## MMP1016 CBS domain-containing protein, Methanococcus maripaludis

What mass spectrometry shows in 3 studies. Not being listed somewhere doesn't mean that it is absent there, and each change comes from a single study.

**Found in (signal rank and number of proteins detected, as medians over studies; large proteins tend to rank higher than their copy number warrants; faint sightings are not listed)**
cultured cells  #44 of 730 (3 studies, 43 to 110)
cultured cells (Methanococcus maripaludis with Desulfovibrio vulgaris)  #400 of 3000 (1 study)

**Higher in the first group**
HR2 coculture sample 300 vs ancestral coculture, in syntrophic coculture of Methanococcus maripaludis and Desulfovibrio vulgaris: 1.6-fold (n=5)